## FDPS (Farnesyl pyrophosphate synthase) in Gallus gallus [P08836]

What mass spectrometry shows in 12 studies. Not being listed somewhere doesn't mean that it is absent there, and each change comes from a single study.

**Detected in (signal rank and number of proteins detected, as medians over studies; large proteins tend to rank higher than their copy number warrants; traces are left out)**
• DT40 cells [rank 180 of 5100 (2 studies, 89 to 280)]
• brain [rank 280 of 6300 (1 study)]
• midbrain [rank 320 of 5800 (1 study)]
• chondrogenic micromass culture [rank 410 of 5900 (1 study)]
• liver [rank 430 of 5300 (1 study)]
• breast muscle [rank 250 of 1300 (1 study)]
• embryonic fibroblasts [rank 340 of 2300 (1 study)]
• egg tooth [rank 370 of 1400 (1 study)]
• upper beak epithelium [rank 410 of 1500 (1 study)]
• blood plasma [rank 390 of 660 (1 study)]
• bursa of Fabricius (Gallus gallus with Reticuloendotheliosis virus) [rank 2300 of 5600 (1 study)]

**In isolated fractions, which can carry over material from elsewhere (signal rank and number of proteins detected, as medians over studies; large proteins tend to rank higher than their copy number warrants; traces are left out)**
• DT40 cells, chromatin [rank 710 of 4200 (1 study)]

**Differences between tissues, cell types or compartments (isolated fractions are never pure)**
• Gallus gallus embryo cells; migrasomes (collagen) vs cell body: 2.7-fold lower (n=3)
• Gallus gallus embryo cells; migrasomes (trypsin) vs cell body: 2.9-fold lower (n=2)